Drosophila melanogaster Cysteine desulfurase, mitochondrial (Nfs1) [Q9VKD3]

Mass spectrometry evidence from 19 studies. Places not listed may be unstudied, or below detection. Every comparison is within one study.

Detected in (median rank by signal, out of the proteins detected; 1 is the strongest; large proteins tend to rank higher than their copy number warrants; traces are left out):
S2R+ cells  no. 510 of 4200 (1 study)
flight muscle  no. 410 of 2200 (1 study)
whole body  no. 680 of 3100 (3 studies, 620 to 1200)
head  no. 830 of 4600 (4 studies, 410 to 1400)
testis  no. 1100 of 5700 (1 study)
male accessory gland  no. 930 of 1500 (1 study)
embryo  no. 980 of 1600 (1 study)
prepupa  no. 2100 of 6900 (1 study)
larva  no. 2200 of 5100 (2 studies, 1600 to 2900)

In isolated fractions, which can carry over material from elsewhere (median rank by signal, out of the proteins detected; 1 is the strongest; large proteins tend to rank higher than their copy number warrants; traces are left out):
S2 cells, lipid droplets  no. 520 of 4100 (1 study)
L2-4 cells, soluble nuclear extract  no. 650 of 3800 (1 study)
L2-4 cells, chromatin  no. 690 of 3400 (1 study)
brain, mitochondria  no. 540 of 2000 (1 study)
L2-4 cells, membranes  no. 770 of 3900 (1 study)
L2-4 cells, final pellet  no. 810 of 3300 (1 study)

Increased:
POLγ exonuclease-deficient mtDNA mutator vs tamas wild-type control [fat body of third instar Drosophila melanogaster larvae]: 1.6x (n=4)
P. entomophila infection (16 h) vs uninfected [dissected guts of adult female Drosophila melanogaster]: 2.4x (n=5)
RpS3 heterozygous mutant vs wild type [wing imaginal discs of third-instar larvae of Drosophila melanogaster]: 1.9x (n=3)

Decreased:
additional heterozygous Xrp1 M2-73 mutation vs RpS3 heterozygous mutant alone [wing imaginal discs of third-instar larvae of Drosophila melanogaster]: 1.6x (n=3)

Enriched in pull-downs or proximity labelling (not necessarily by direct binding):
Sickie co-immunoprecipitation vs mCherry control [co-immunoprecipitates from Drosophila melanogaster tissue]: quantified only in Sickie pull-down (n=3)